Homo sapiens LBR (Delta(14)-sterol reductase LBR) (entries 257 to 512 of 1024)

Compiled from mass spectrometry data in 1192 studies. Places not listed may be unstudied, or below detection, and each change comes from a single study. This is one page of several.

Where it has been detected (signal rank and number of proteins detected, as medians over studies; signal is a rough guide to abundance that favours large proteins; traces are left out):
SNU-423 cells; rank 1200 of 6600 (1 study)
HEL cells; rank 1100 of 5500 (1 study)
induced pluripotent stem cells; rank 1300 of 7300 (18 studies, middle half 960 to 1600)
jejunal enteroids; rank 1200 of 6700 (1 study)
induced neurons; rank 1200 of 6700 (4 studies, 970 to 2300)
intestinal organoid monolayers (Homo sapiens with microbial community); rank 1200 of 6300 (1 study)
exocrine pancreas; rank 1200 of 5800 (2 studies, 1100 to 1200)
brain microvascular endothelial cells; rank 1100 of 4900 (5 studies, 880 to 1300)
BT-20 cells; rank 1200 of 6000 (2 studies, 680 to 1700)
T2 cells; rank 1000 of 4700 (1 study)
colon; rank 1000 of 4400 (7 studies, 360 to 2400)
liver spheroids; rank 1200 of 5900 (1 study)
SH-SY5Y cells; rank 1300 of 7500 (13 studies, middle half 1200 to 2100)
gingival crevicular fluid (Homo sapiens with microbial community); rank 760 of 2500 (1 study)
LNCaP-abl cells; rank 670 of 1900 (1 study)
SK-N-BE(2) cells (Homo sapiens with Human alphaherpesvirus 3); rank 1200 of 5600 (1 study)
HT-1080 cells; rank 1100 of 5000 (5 studies, 670 to 2400)
neuroepithelial stem cells; rank 880 of 3200 (1 study)
MV4-11 cells; rank 1200 of 6300 (6 studies, 610 to 1600)
LX-2 cells; rank 1300 of 7300 (2 studies, 1300 to 1400)
SW480 and SW620 cells; rank 940 of 3700 (1 study)
EBC-1 cells; rank 1300 of 7100 (1 study)
skin tumor; rank 1300 of 6500 (1 study)
mature monocyte-derived dendritic cells (Homo sapiens with human herpesvirus 1); rank 960 of 3800 (1 study)
temporal artery; rank 1000 of 4200 (1 study)
C3A cells; rank 930 of 3400 (1 study)
LNCaP cells; rank 1200 of 6100 (6 studies, 800 to 2800)
hTERT RPE-1 cells; rank 1300 of 7100 (3 studies, 1200 to 1700)
A549 cells (Homo sapiens with Human adenovirus C serotype 5); rank 1200 of 5600 (1 study)
A549 cells; rank 1300 of 6300 (27 studies, middle half 1000 to 1500)
CFPAC-1 cells; rank 760 of 2300 (1 study)
lymphoblastoid cells; rank 960 of 3600 (2 studies, 880 to 1000)
SW480 cells; rank 1300 of 6500 (9 studies, middle half 920 to 1900)
MAST109 cells; rank 1500 of 8700 (1 study)
Capan-2 cells; rank 790 of 2400 (3 studies, 730 to 1400)
colon cancer cells; rank 1300 of 6100 (1 study)
OE19 cells; rank 930 of 3200 (1 study)
22Rv1 cells; rank 1200 of 5100 (9 studies, middle half 700 to 1700)
HepG2 cells; rank 1200 of 5800 (21 studies, middle half 880 to 1500)
lung adenocarcinoma cells; rank 1400 of 7100 (2 studies, 890 to 1900)
rectal cancer; rank 1000 of 4000 (1 study)
RT-112 cells; rank 830 of 2600 (1 study)
macrophages; rank 990 of 3600 (2 studies, 420 to 1600)
C1R cells; rank 780 of 2200 (1 study)
SK-N-BE(2) cells; rank 1300 of 6600 (2 studies, 1100 to 1600)
stem cell-derived islets; rank 1100 of 4700 (1 study)
SNU-387 cells; rank 1300 of 6300 (2 studies, 1100 to 1500)
lung endothelial cells; rank 1500 of 8500 (1 study)
iPSC-derived myoblasts; rank 1300 of 5700 (1 study)
RCC4 cells; rank 1300 of 6300 (1 study)
thoracic aorta; rank 1400 of 6800 (1 study)
colorectal tumor; rank 1100 of 4000 (5 studies, 770 to 1900)
Ishikawa cells; rank 1200 of 5400 (2 studies, 1200 to 1300)
microglia; rank 1400 of 7200 (1 study)
dermal microvascular endothelial cells; rank 1400 of 6700 (2 studies, 1100 to 1600)
NT2-D1 cells; rank 1200 of 4800 (1 study)
NCI-H660 cells; rank 1600 of 9500 (1 study)
Caco-2 cells (Homo sapiens with Severe acute respiratory syndrome coronavirus 2); rank 1200 of 5100 (4 studies, 230 to 1800)
SCaBER cells; rank 1200 of 5400 (1 study)
cardiac endothelial cells; rank 1600 of 8400 (1 study)
OV81.2 cells; rank 1500 of 7200 (1 study)
Huh7 cells (Homo sapiens with Dengue virus); rank 740 of 1800 (1 study)
LP-1 cells; rank 1600 of 8100 (1 study)
D283 Med cells; rank 1700 of 9600 (1 study)
MDA-MB-231 cells; rank 1200 of 4700 (33 studies, middle half 1100 to 2000)
NBL-S cells; rank 1100 of 3900 (1 study)
occipital artery; rank 1100 of 4200 (1 study)
osteoblasts; rank 1500 of 7100 (1 study)
SCC-25 cells; rank 1000 of 3300 (1 study)
H1299 cells; rank 1500 of 7300 (3 studies, 670 to 1900)
LOUCY cells; rank 1100 of 3600 (1 study)
LGG275 astrocytoma cells; rank 1300 of 5300 (1 study)
umbilical vein endothelial cells; rank 1300 of 5400 (5 studies, 1000 to 1600)
OVSAHO cells; rank 1200 of 5000 (1 study)
nasal mucosa; rank 1100 of 4000 (1 study)
bone marrow mesenchymal stem cells; rank 1300 of 5500 (2 studies, 990 to 1600)
Mast97 cells; rank 1600 of 8700 (1 study)
COR-L24 cells; rank 1600 of 8500 (1 study)
iPSC-derived neural stem cells (Homo sapiens with Zika virus); rank 680 of 1500 (1 study)
VM-Cub-1 cells; rank 870 of 2400 (1 study)
SK-MEL-2 cells; rank 1400 of 6600 (1 study)
HCT116 cells; rank 1300 of 5600 (30 studies, middle half 1100 to 1700)
SNU-C5 cells (Homo sapiens with Escherichia coli); rank 1700 of 9100 (1 study)
HFFF2 cells (Homo sapiens with Human betaherpesvirus 5); rank 1500 of 6800 (1 study)
BPH1 cells; rank 710 of 1600 (1 study)
astrocytes; rank 1100 of 4000 (3 studies, 350 to 1600)
distal colon; rank 710 of 1600 (1 study)
A549 cells (Homo sapiens with Influenza B virus); rank 1300 of 5300 (1 study)
bone marrow plasma cells; rank 1300 of 4900 (2 studies, 850 to 1700)
endothelial colony forming cells; rank 1700 of 8300 (1 study)
iPSC-derived neural stem cells (Homo sapiens with Dengue virus); rank 700 of 1500 (1 study)
iPSC-derived neural stem cells; rank 700 of 1500 (1 study)
cortical plate; rank 930 of 2600 (1 study)
KMS-34 cells; rank 1200 of 4700 (1 study)
SKOV3-IP1 cells; rank 1500 of 6300 (1 study)
stem cell-derived cerebral organoids; rank 1400 of 5600 (1 study)
MIA PaCa-2 cells; rank 1400 of 5600 (8 studies, middle half 1100 to 1800)
chronic lymphocytic leukemia cells; rank 1100 of 3800 (3 studies, 1100 to 1600)
aortic endothelial cells; rank 1400 of 6100 (2 studies, 1400 to 1500)
THP-1 cells (Homo sapiens with Mycobacterium marinum); rank 1000 of 3100 (1 study)
ascending colon; rank 890 of 2300 (1 study)
thrombus; rank 790 of 1800 (2 studies, 780 to 790)
ARPE-19 cells; rank 1500 of 6600 (2 studies, 1300 to 1700)
T47D cells; rank 1400 of 5600 (5 studies, 890 to 1800)
drain fluid; rank 720 of 1500 (1 study)
tonsil; rank 1100 of 3600 (2 studies, 880 to 1400)
WaGa cells (Homo sapiens with Merkel cell polyomavirus); rank 1200 of 4200 (1 study)
amniotic fluid cells; rank 980 of 2700 (1 study)
CHME3 cells; rank 1200 of 3800 (1 study)
SNU-C5 cells; rank 1700 of 8000 (1 study)
iPSC-derived cortical neurons; rank 1400 of 5500 (2 studies, 1100 to 1700)
HSC-6 cells; rank 1100 of 3200 (1 study)
HaCaT cells; rank 1400 of 5800 (5 studies, 1400 to 2200)
PNT1A cells; rank 1400 of 5300 (1 study)
1321N1 cells; rank 2000 of 11000 (1 study)
Huh7 xenograft tumor (Homo sapiens with Mus musculus); rank 1300 of 4400 (1 study)
WM239A cells; rank 1600 of 7200 (1 study)
A375 cells; rank 1500 of 6000 (13 studies, middle half 1400 to 2700)
neural stem cell spheroids; rank 1000 of 2600 (1 study)
NIH:OVCAR-3 cells; rank 1400 of 4900 (1 study)
proximal colon; rank 760 of 1600 (1 study)
ALL-SIL cells; rank 1100 of 3300 (1 study)
iPSC-derived macrophages; rank 1300 of 4500 (4 studies, 920 to 2000)
HUVEC; rank 1600 of 6500 (5 studies, 1200 to 2100)
DLD-1 cells; rank 1300 of 4200 (8 studies, middle half 1100 to 1400)
NCI-H1975 cells; rank 1400 of 5500 (2 studies, 1300 to 1600)
dermal lymphatic endothelial cells; rank 1300 of 4600 (1 study)
pancreatic cancer cell lines; rank 1200 of 3500 (1 study)
patient-derived glioblastoma cells; rank 1300 of 4100 (1 study)
AMO-1 cells; rank 1200 of 3900 (2 studies, 1100 to 1400)
low-grade serous ovarian carcinoma cell lines; rank 1500 of 5500 (1 study)
Hs 578T cells; rank 1500 of 5800 (1 study)
monocyte-derived mature dendritic cells (Homo sapiens with Human alphaherpesvirus 1); rank 1200 of 3900 (1 study)
KARPAS-45 cells; rank 1100 of 3400 (1 study)
lung; rank 1300 of 4600 (6 studies, 1000 to 2100)
MO3.13 cells; rank 980 of 2400 (2 studies, 830 to 1100)
blood serum; rank 730 of 1300 (1 study)
placental villi; rank 1100 of 3200 (1 study)
MDA-MB-231-LM2 cells; rank 1500 of 5600 (1 study)
cervical squamous cell carcinoma cells; rank 1600 of 6300 (1 study)
KCNR cells; rank 1900 of 8700 (1 study)
HSB-2 cells; rank 1200 of 3300 (1 study)
IMR-32 cells; rank 1100 of 3200 (1 study)
C-28/I2 cells; rank 1300 of 3800 (1 study)
MNT-1 cells; rank 1500 of 5800 (2 studies, 1200 to 1900)
placental villi (Homo sapiens with Zika virus); rank 1200 of 3200 (1 study)
limbal epithelial stem cells; rank 1300 of 4100 (1 study)
VL-17A cells; rank 1600 of 6100 (1 study)
glioblastoma stem cells; rank 1100 of 2900 (2 studies, 550 to 1700)
bone marrow leukemic blasts; rank 960 of 2200 (1 study)
bladder cancer cell lines; rank 1400 of 4900 (1 study)
SK-HEP-1 cells; rank 1200 of 3600 (1 study)
MDA-MB-435 cells; rank 930 of 2000 (1 study)
monocyte-derived mature dendritic cells (Homo sapiens with Human alphaherpesvirus 2); rank 1300 of 3900 (1 study)
kidney tubular epithelial cells; rank 2000 of 9200 (1 study)
K029A cells; rank 1700 of 6600 (1 study)
cholangiocytes; rank 1800 of 7500 (1 study)
LPS141 cells; rank 1700 of 6600 (1 study)
CHLA-266 cells; rank 1100 of 2700 (1 study)
renal proximal tubular epithelial cells (Homo sapiens with BK polyomavirus); rank 1800 of 7500 (1 study)
terminal ileum; rank 820 of 1500 (1 study)
HMC3 cells; rank 1900 of 8100 (2 studies, 1800 to 2000)
surgical drain fluid; rank 870 of 1700 (1 study)
SW1990 cells; rank 1800 of 7000 (1 study)
renal proximal tubular epithelial cells; rank 1800 of 7500 (1 study)
NCI-H2030 cells; rank 1600 of 5600 (2 studies, 1400 to 1800)
midbrain organoids; rank 1700 of 6300 (1 study)
pancreatic islets; rank 1600 of 5800 (2 studies, 1300 to 1900)
HFF-1 cells; rank 1800 of 7200 (2 studies, 1500 to 2100)
jejunal mucosa; rank 1700 of 6400 (1 study)
blood outgrowth endothelial cells; rank 2000 of 8300 (1 study)
trophoblast stem cells; rank 1600 of 5200 (2 studies, 810 to 2300)
SK-OV-3 cells; rank 1500 of 4900 (2 studies, 1400 to 1600)
iPSC-derived cardiomyocyte differentiation culture; rank 1400 of 4400 (1 study)
MKN45 cells; rank 1100 of 2400 (1 study)
monocyte-derived macrophages; rank 1400 of 4300 (9 studies, middle half 800 to 1800)
PeTa cells; rank 1300 of 3700 (1 study)
ovarian tumor; rank 1900 of 7300 (3 studies, 1900 to 2000)
MDA-MB-468 cells; rank 1600 of 5600 (5 studies, 1200 to 1900)
SUM159PT cells; rank 1600 of 5600 (4 studies, 1300 to 2000)
RKO cells; rank 1600 of 5200 (9 studies, middle half 1300 to 1700)
skull bone marrow; rank 1400 of 4300 (1 study)
SCC13 cells; rank 1400 of 4400 (1 study)
pancreatic cancer cells; rank 1700 of 6300 (3 studies, 340 to 2400)
intrahepatic cholangiocarcinoma cell lines; rank 1100 of 2700 (1 study)
monocyte-derived dendritic cells; rank 1000 of 2100 (1 study)
ovarian carcinoma; rank 1500 of 4400 (1 study)
esophagus; rank 1500 of 4600 (4 studies, 870 to 1900)
RPTEC/TERT1 cells; rank 1400 of 4000 (1 study)
iPSC-derived cardiomyocytes; rank 1800 of 6200 (5 studies, 1200 to 2600)
cerebral organoids; rank 1700 of 6100 (6 studies, 850 to 2400)
kidney organoids; rank 1400 of 3800 (2 studies, 1300 to 1400)
AsPC-1 cells; rank 1400 of 4000 (3 studies, 1100 to 3300)
iPS cells; rank 1400 of 3800 (4 studies, 1300 to 1600)
jejunal enterocytes; rank 1800 of 6200 (1 study)
tumor; rank 1800 of 6200 (1 study)
A549 cells (Homo sapiens with Simian adenovirus Y25 with Severe acute respiratory syndrome coronavirus 2); rank 1800 of 6400 (1 study)
Huh7 cells (Homo sapiens with Zika virus); rank 960 of 1800 (1 study)
exocrine pancreas parenchyma; rank 1800 of 5900 (1 study)
JJN-3 cells; rank 2100 of 8400 (1 study)
breast tumor; rank 1600 of 4900 (3 studies, 1100 to 2100)
telencephalic organoids; rank 1800 of 5900 (1 study)
iPSC-derived neurons; rank 1900 of 6800 (6 studies, 860 to 2400)
A1847 cells; rank 1500 of 4400 (1 study)
EA.hy926 cells; rank 2100 of 7900 (2 studies, 1900 to 2200)
cancer cell lines; rank 1900 of 6900 (2 studies, 1200 to 2600)
hematopoietic stem cells; rank 1400 of 3500 (1 study)
glioblastoma cells; rank 1900 of 6400 (5 studies, 1300 to 4100)
OCI-Ly1 cells; rank 2100 of 7900 (1 study)
monocyte-derived mature dendritic cells; rank 1500 of 3900 (1 study)
UMRC-2 cells; rank 1200 of 2400 (1 study)
ChiPS4 cells; rank 1500 of 3900 (1 study)
pancreas; rank 1900 of 6200 (3 studies, 1400 to 2600)
foreskin fibroblasts; rank 2000 of 7200 (1 study)
gastric tumor stroma; rank 930 of 1500 (1 study)
melanoma; rank 2000 of 7300 (3 studies, 1900 to 2500)
H4 neuroglioma cells; rank 1400 of 3500 (1 study)
primary hepatocytes; rank 1700 of 5400 (2 studies, 1700 to 1800)
UM-UC-3 cells; rank 1700 of 5200 (1 study)
MUTZ-3 cells; rank 1500 of 4200 (1 study)
HepAD38 cells; rank 1600 of 4400 (1 study)
fibroblasts (Homo sapiens with Human betaherpesvirus 5); rank 2000 of 6900 (1 study)
iPSC-derived endothelial cells; rank 2000 of 6700 (1 study)
ileum; rank 1400 of 3500 (1 study)
urothelial tumor cells; rank 1500 of 3700 (1 study)
OVCAR-8 cells; rank 1900 of 6000 (3 studies, 1000 to 2800)
Huh7 cells (Homo sapiens with Poliovirus); rank 1000 of 1800 (1 study)
SK-MEL-239 cells; rank 1700 of 4700 (1 study)
pancreatic stroma; rank 1800 of 5300 (1 study)
craniopharyngioma; rank 1800 of 5300 (1 study)
keratinocytes; rank 1500 of 4000 (5 studies, 1300 to 2000)
HPNE cells; rank 1700 of 4900 (1 study)
OMM2.3 cells; rank 1400 of 3300 (1 study)
stem cell-derived cardiomyocyte aggregates; rank 1500 of 4000 (1 study)
A549 cells (Homo sapiens with Severe acute respiratory syndrome coronavirus 2); rank 1600 of 4100 (4 studies, 1400 to 3000)
cortical organoids; rank 1700 of 4900 (4 studies, 900 to 2200)
duodenum; rank 960 of 1500 (1 study)
lung tumor; rank 1700 of 4700 (5 studies, 1400 to 2300)
BeWo b30 cells; rank 1600 of 4000 (1 study)
MDA-MB-415 cells; rank 1600 of 4000 (1 study)
KGN cells; rank 1600 of 4100 (3 studies)
trophectoderm stem cells; rank 1400 of 3000 (1 study)
BT-549 cells; rank 1900 of 5900 (4 studies, 1000 to 3100)
HUVEC-CS cells; rank 1900 of 5900 (1 study)
THP-1 cells (Homo sapiens with Semliki Forest virus); rank 1800 of 4900 (1 study)
HFFF2 cells; rank 2100 of 6700 (1 study)
brainstem organoids; rank 1400 of 3000 (1 study)
Ewing sarcoma xenograft tumors (Homo sapiens with Mus musculus); rank 1900 of 5600 (1 study)
meninges; rank 1400 of 3100 (1 study)
heart; rank 1400 of 2800 (1 study)
placenta barrier model; rank 2200 of 7000 (1 study)
LS174T cells; rank 1800 of 4700 (2 studies, 1700 to 1900)
NCI-H1568 cells; rank 2200 of 7200 (1 study)
A549-hACE2 cells (Homo sapiens with Severe acute respiratory syndrome coronavirus 2); rank 2100 of 6700 (1 study)
ACHN cells; rank 1500 of 3400 (1 study)
HaCaT cells (Homo sapiens with Human alphaherpesvirus 1); rank 2000 of 5800 (1 study)